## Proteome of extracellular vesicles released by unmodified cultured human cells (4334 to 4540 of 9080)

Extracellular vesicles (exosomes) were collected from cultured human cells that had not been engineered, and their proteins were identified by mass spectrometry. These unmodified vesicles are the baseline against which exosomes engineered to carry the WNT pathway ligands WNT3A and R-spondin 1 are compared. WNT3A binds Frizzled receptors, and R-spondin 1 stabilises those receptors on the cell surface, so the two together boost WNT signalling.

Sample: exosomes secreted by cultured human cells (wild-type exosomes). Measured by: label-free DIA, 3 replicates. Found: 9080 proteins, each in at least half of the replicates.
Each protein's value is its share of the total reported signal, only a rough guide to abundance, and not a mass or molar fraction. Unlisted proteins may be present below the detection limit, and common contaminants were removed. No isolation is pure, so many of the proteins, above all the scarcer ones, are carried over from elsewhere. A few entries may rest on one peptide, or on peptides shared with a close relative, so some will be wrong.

| Rank | Gene name | Protein name | Abundance (ppm) |
| --- | --- | --- | --- |
| 4334 | BOD1L1 | Biorientation of chromosomes in cell division protein 1-like 1 | 15 |
| 4335 | KAT14 | Cysteine-rich protein 2-binding protein | 15 |
| 4336 | BABAM1 | BRISC and BRCA1-A complex member 1 | 15 |
| 4337 | MANSC1 | MANSC domain-containing protein 1 | 15 |
| 4338 | CWC27 | Spliceosome-associated protein CWC27 homolog | 15 |
| 4339 | NDUFB7 | NADH dehydrogenase [ubiquinone] 1 beta subcomplex subunit 7 | 15 |
| 4340 | SLC8A1 | Sodium/calcium exchanger 1 | 15 |
| 4341 | SNX30 | Sorting nexin-30 | 15 |
| 4342 | ITGA9 | Integrin alpha-9 | 15 |
| 4343 | BIRC2 | Baculoviral IAP repeat-containing protein 2 | 15 |
| 4344 | LRRC41 | Leucine-rich repeat-containing protein 41 | 15 |
| 4345 | TOP2B | DNA topoisomerase 2-beta | 15 |
| 4346 | SLITRK3 | SLIT and NTRK-like protein 3 | 15 |
| 4347 | BRD8 | Bromodomain-containing protein 8 | 15 |
| 4348 | PNPO | Pyridoxine-5'-phosphate oxidase | 15 |
| 4349 | MTPN | Myotrophin | 15 |
| 4350 | NME3 | Nucleoside diphosphate kinase 3 | 15 |
| 4351 | FGFR1OP2 | FGFR1 oncogene partner 2 | 15 |
| 4352 | CDK18 | Cyclin-dependent kinase 18 | 15 |
| 4353 | DYNLT3 | Dynein light chain Tctex-type 3 | 14 |
| 4354 | DLG5 | Disks large homolog 5 | 14 |
| 4355 | SCFD2 | Sec1 family domain-containing protein 2 | 14 |
| 4356 | EPHA7 | Ephrin type-A receptor 7 | 14 |
| 4357 | TUBA4A | Tubulin alpha-4A chain | 14 |
| 4358 | CGGBP1 | CGG triplet repeat-binding protein 1 | 14 |
| 4359 | MROH1 | Maestro heat-like repeat-containing protein family member 1 | 14 |
| 4360 | WDR59 | GATOR2 complex protein WDR59 | 14 |
| 4361 | DSTYK | Dual serine/threonine and tyrosine protein kinase | 14 |
| 4362 | NAP1L2 | Nucleosome assembly protein 1-like 2 | 14 |
| 4363 | SRP19 | Signal recognition particle 19 kDa protein | 14 |
| 4364 | TBC1D1 | TBC1 domain family member 1 | 14 |
| 4365 | PTBP3 | Polypyrimidine tract-binding protein 3 | 14 |
| 4366 | GCC1 | GRIP and coiled-coil domain-containing protein 1 | 14 |
| 4367 | LDB1 | LIM domain-binding protein 1 | 14 |
| 4368 | GP1BB | Platelet glycoprotein Ib beta chain | 14 |
| 4369 | IFNAR1 | Interferon alpha/beta receptor 1 | 14 |
| 4370 | ZC3H11A | Zinc finger CCCH domain-containing protein 11A | 14 |
| 4371 | XRCC3 | DNA repair protein XRCC3 | 14 |
| 4372 | GPS2 | G protein pathway suppressor 2 | 14 |
| 4373 | ATP7A | Copper-transporting ATPase 1 | 14 |
| 4374 | CDC7 | Cell division cycle 7-related protein kinase | 14 |
| 4375 | CTDP1 | RNA polymerase II subunit A C-terminal domain phosphatase | 14 |
| 4376 | WDR13 | WD repeat-containing protein 13 | 14 |
| 4377 | FAM151A | Protein FAM151A | 14 |
| 4378 | SEPTIN6 | Septin-6 | 14 |
| 4379 | ATP11A | Phospholipid-transporting ATPase IH | 14 |
| 4380 | SESTD1 | SEC14 domain and spectrin repeat-containing protein 1 | 14 |
| 4381 | CYP51A1 | Lanosterol 14-alpha demethylase | 14 |
| 4382 | TAF9B | Transcription initiation factor TFIID subunit 9B | 14 |
| 4383 | ARHGEF18 | Rho guanine nucleotide exchange factor 18 | 14 |
| 4384 | PRRC2C | Protein PRRC2C | 14 |
| 4385 | THOC7 | THO complex subunit 7 | 14 |
| 4386 | SFT2D3 | Vesicle transport protein SFT2C | 14 |
| 4387 | ITPRID2 | Protein ITPRID2 | 14 |
| 4388 | TMEM50B | Transmembrane protein 50B | 14 |
| 4389 | DAB2IP | Disabled homolog 2-interacting protein | 14 |
| 4390 | TRIM37 | E3 ubiquitin-protein ligase TRIM37 | 14 |
| 4391 | KAT2B | Histone acetyltransferase KAT2B | 14 |
| 4392 | DOLPP1 | Dolichyldiphosphatase 1 | 14 |
| 4393 | CMTM6 | CKLF-like MARVEL transmembrane domain-containing protein 6 | 14 |
| 4394 | SNAPC1 | snRNA-activating protein complex subunit 1 | 14 |
| 4395 | ESYT2 | Extended synaptotagmin-2 | 14 |
| 4396 | RDH14 | Retinol dehydrogenase 14 | 14 |
| 4397 | YBX3 | Y-box-binding protein 3 | 14 |
| 4398 | DNAJC21 | DnaJ homolog subfamily C member 21 | 14 |
| 4399 | HSP90AB4P | Putative heat shock protein HSP 90-beta 4 | 14 |
| 4400 | RALA | Ras-related protein Ral-A | 14 |
| 4401 | VTI1A | Vesicle transport through interaction with t-SNAREs homolog 1A | 14 |
| 4402 | CFAP36 | Cilia- and flagella-associated protein 36 | 14 |
| 4403 | ZNF143 | Zinc finger protein 143 | 14 |
| 4404 | PPIL2 | RING-type E3 ubiquitin-protein ligase PPIL2 | 14 |
| 4405 | RHOF | Rho-related GTP-binding protein RhoF | 14 |
| 4406 | SPPL2B | Signal peptide peptidase-like 2B | 14 |
| 4407 | HEXIM1 | Protein HEXIM1 | 14 |
| 4408 | GAL3ST4 | Galactose-3-O-sulfotransferase 4 | 14 |
| 4409 | C2orf72 | Uncharacterized protein C2orf72 | 14 |
| 4410 | TENM4 | Teneurin-4 | 14 |
| 4411 | OPA1 | Dynamin-like GTPase OPA1, mitochondrial | 14 |
| 4412 | FGFR3 | Fibroblast growth factor receptor 3 | 14 |
| 4413 | SNAPC4 | snRNA-activating protein complex subunit 4 | 14 |
| 4414 | MGA | MAX gene-associated protein | 14 |
| 4415 | AURKA | Aurora kinase A | 14 |
| 4416 | FCHO2 | F-BAR domain only protein 2 | 14 |
| 4417 | APBB1 | Amyloid beta precursor protein binding family B member 1 | 14 |
| 4418 | STK36 | Serine/threonine-protein kinase 36 | 14 |
| 4419 | PGM2 | Phosphopentomutase | 14 |
| 4420 | KSR1 | Kinase suppressor of Ras 1 | 14 |
| 4421 | HSP90AB3P | Putative heat shock protein HSP 90-beta-3 | 14 |
| 4422 | CDIN1 | CDAN1-interacting nuclease 1 | 14 |
| 4423 | COMMD7 | COMM domain-containing protein 7 | 14 |
| 4424 | CCDC85C | Coiled-coil domain-containing protein 85C | 14 |
| 4425 | ANTXR1 | Anthrax toxin receptor 1 | 14 |
| 4426 | ASPM | Abnormal spindle-like microcephaly-associated protein | 14 |
| 4427 | GPN1 | GPN-loop GTPase 1 | 14 |
| 4428 | SCAMP1 | Secretory carrier-associated membrane protein 1 | 14 |
| 4429 | MED6 | Mediator of RNA polymerase II transcription subunit 6 | 14 |
| 4430 | HSP90AA4P | Putative heat shock protein HSP 90-alpha A4 | 14 |
| 4431 | ELAPOR2 | Endosome/lysosome-associated apoptosis and autophagy regulator family member 2 | 14 |
| 4432 | ATG101 | Autophagy-related protein 101 | 14 |
| 4433 | ICOSLG | ICOS ligand | 14 |
| 4434 | UBE3B | Ubiquitin-protein ligase E3B | 14 |
| 4435 | CCM2 | Cerebral cavernous malformations 2 protein | 14 |
| 4436 | SEPSECS | O-phosphoseryl-tRNA(Sec) selenium transferase | 14 |
| 4437 | TNNI3K | Serine/threonine-protein kinase TNNI3K | 14 |
| 4438 | SNED1 | Sushi, nidogen and EGF-like domain-containing protein 1 | 14 |
| 4439 | GDF10 | Growth/differentiation factor 10 | 14 |
| 4440 | NMRAL1 | NmrA-like family domain-containing protein 1 | 14 |
| 4441 | UNC119B | Protein unc-119 homolog B | 14 |
| 4442 | KLC3 | Kinesin light chain 3 | 14 |
| 4443 | SZT2 | KICSTOR complex protein SZT2 | 14 |
| 4444 | RWDD2B | RWD domain-containing protein 2B | 14 |
| 4445 | RUFY2 | RUN and FYVE domain-containing protein 2 | 14 |
| 4446 | DGKZ | Diacylglycerol kinase zeta | 14 |
| 4447 | SSR1 | Translocon-associated protein subunit alpha | 14 |
| 4448 | ACY1 | Aminoacylase-1 | 14 |
| 4449 | PRSS35 | Inactive serine protease 35 | 14 |
| 4450 | GUCY1B1 | Guanylate cyclase soluble subunit beta-1 | 14 |
| 4451 | SFXN1 | Sideroflexin-1 | 14 |
| 4452 | MTRR | Methionine synthase reductase | 14 |
| 4453 | WDR20 | WD repeat-containing protein 20 | 14 |
| 4454 | TSPAN7 | Tetraspanin-7 | 14 |
| 4455 | SIPA1 | Signal-induced proliferation-associated protein 1 | 14 |
| 4456 | TMEFF1 | Tomoregulin-1 | 14 |
| 4457 | UST | Uronyl 2-sulfotransferase | 14 |
| 4458 | VPS26C | Vacuolar protein sorting-associated protein 26C | 14 |
| 4459 | NFKBIE | NF-kappa-B inhibitor epsilon | 14 |
| 4460 | MIER1 | Mesoderm induction early response protein 1 | 14 |
| 4461 | LSM14B | Protein LSM14 homolog B | 14 |
| 4462 | RSL24D1 | Probable ribosome biogenesis protein RLP24 | 14 |
| 4463 | NRCAM | Neuronal cell adhesion molecule | 14 |
| 4464 | GPC2 | Glypican-2 | 14 |
| 4465 | DYRK1A | Dual specificity tyrosine-phosphorylation-regulated kinase 1A | 14 |
| 4466 | ARHGEF40 | Rho guanine nucleotide exchange factor 40 | 14 |
| 4467 | APLP1 | Amyloid beta precursor like protein 1 | 14 |
| 4468 | RECQL4 | ATP-dependent DNA helicase Q4 | 14 |
| 4469 | RMDN1 | Regulator of microtubule dynamics protein 1 | 14 |
| 4470 | KIF17 | Kinesin-like protein KIF17 | 14 |
| 4471 | AFF1 | AF4/FMR2 family member 1 | 14 |
| 4472 | RASSF5 | Ras association domain-containing protein 5 | 14 |
| 4473 | FCGBP | IgGFc-binding protein | 14 |
| 4474 | SSH1 | Protein phosphatase Slingshot homolog 1 | 14 |
| 4475 | BRD2 | Bromodomain-containing protein 2 | 14 |
| 4476 | CEP112 | Centrosomal protein of 112 kDa | 14 |
| 4477 | PLCB1 | 1-phosphatidylinositol 4,5-bisphosphate phosphodiesterase beta-1 | 14 |
| 4478 | DNAJC8 | DnaJ homolog subfamily C member 8 | 14 |
| 4479 | WASF1 | Actin-binding protein WASF1 | 14 |
| 4480 | BACC1 | BPTF-associated chromatin complex component 1 | 14 |
| 4481 | TLE5 | TLE family member 5 | 14 |
| 4482 | KHDC4 | KH homology domain-containing protein 4 | 14 |
| 4483 | INTS10 | Integrator complex subunit 10 | 13 |
| 4484 | P3H3 | Prolyl 3-hydroxylase 3 | 13 |
| 4485 | EDEM3 | ER degradation-enhancing alpha-mannosidase-like protein 3 | 13 |
| 4486 | MAP7D2 | MAP7 domain-containing protein 2 | 13 |
| 4487 | RBPJ | Recombining binding protein suppressor of hairless | 13 |
| 4488 | C1QBP | Complement component 1 Q subcomponent-binding protein, mitochondrial | 13 |
| 4489 | TMOD3 | Tropomodulin-3 | 13 |
| 4490 | LRIG3 | Leucine-rich repeats and immunoglobulin-like domains protein 3 | 13 |
| 4491 | RAPGEF2 | Rap guanine nucleotide exchange factor 2 | 13 |
| 4492 | CC2D1B | Coiled-coil and C2 domain-containing protein 1B | 13 |
| 4493 | TGFB2 | Transforming growth factor beta-2 proprotein | 13 |
| 4494 | DMAP1 | DNA methyltransferase 1-associated protein 1 | 13 |
| 4495 | FUT8 | Alpha-(1,6)-fucosyltransferase | 13 |
| 4496 | KDELR3 | ER lumen protein-retaining receptor 3 | 13 |
| 4497 | COMTD1 | Catechol O-methyltransferase domain-containing protein 1 | 13 |
| 4498 | PDGFA | Platelet-derived growth factor subunit A | 13 |
| 4499 | NOSIP | Nitric oxide synthase-interacting protein | 13 |
| 4500 | KLHL11 | Kelch-like protein 11 | 13 |
| 4501 | PLPP3 | Phospholipid phosphatase 3 | 13 |
| 4502 | GRSF1 | G-rich sequence factor 1 | 13 |
| 4503 | NVL | Nuclear valosin-containing protein-like | 13 |
| 4504 | HEBP1 | Heme-binding protein 1 | 13 |
| 4505 | SLC2A1 | Solute carrier family 2, facilitated glucose transporter member 1 | 13 |
| 4506 | DDX19B | ATP-dependent RNA helicase DDX19B | 13 |
| 4507 | IL17RA | Interleukin-17 receptor A | 13 |
| 4508 | MAPKAPK3 | MAP kinase-activated protein kinase 3 | 13 |
| 4509 | SSBP3 | Single-stranded DNA-binding protein 3 | 13 |
| 4510 | FMNL3 | Formin-like protein 3 | 13 |
| 4511 | ERCC8 | DNA excision repair protein ERCC-8 | 13 |
| 4512 | DDRGK1 | DDRGK domain-containing protein 1 | 13 |
| 4513 | ANAPC10 | Anaphase-promoting complex subunit 10 | 13 |
| 4514 | RREB1 | Ras-responsive element-binding protein 1 | 13 |
| 4515 | RNF130 | E3 ubiquitin-protein ligase RNF130 | 13 |
| 4516 | JPT2 | Jupiter microtubule associated homolog 2 | 13 |
| 4517 | MRTFB | Myocardin-related transcription factor B | 13 |
| 4518 | EPS15L1 | Epidermal growth factor receptor substrate 15-like 1 | 13 |
| 4519 | DDX50 | ATP-dependent RNA helicase DDX50 | 13 |
| 4520 | ASXL2 | Putative Polycomb group protein ASXL2 | 13 |
| 4521 | TIGD4 | Tigger transposable element-derived protein 4 | 13 |
| 4522 | VAPA | Vesicle-associated membrane protein-associated protein A | 13 |
| 4523 | SDF2L1 | Stromal cell-derived factor 2-like protein 1 | 13 |
| 4524 | MET | Hepatocyte growth factor receptor | 13 |
| 4525 | RTN4RL1 | Reticulon-4 receptor-like 1 | 13 |
| 4526 | KPNA5 | Importin subunit alpha-6 | 13 |
| 4527 | MIEF1 | Mitochondrial dynamics protein MIEF1 | 13 |
| 4528 | LENG9 | Leukocyte receptor cluster member 9 | 13 |
| 4529 | TNIP2 | TNFAIP3-interacting protein 2 | 13 |
| 4530 | CMIP | C-Maf-inducing protein | 13 |
| 4531 | KHNYN | Protein KHNYN | 13 |
| 4532 | FBXL19 | F-box/LRR-repeat protein 19 | 13 |
| 4533 | SCP2 | Sterol carrier protein 2 | 13 |
| 4534 | MKI67 | Proliferation marker protein Ki-67 | 13 |
| 4535 | TBL1XR1 | F-box-like/WD repeat-containing protein TBL1XR1 | 13 |
| 4536 | TMED1 | Transmembrane emp24 domain-containing protein 1 | 13 |
| 4537 | WDR45B | WD repeat domain phosphoinositide-interacting protein 3 | 13 |
| 4538 | EMD | Emerin | 13 |
| 4539 | UFSP2 | Ufm1-specific protease 2 | 13 |
| 4540 | TMX1 | Thioredoxin-related transmembrane protein 1 | 13 |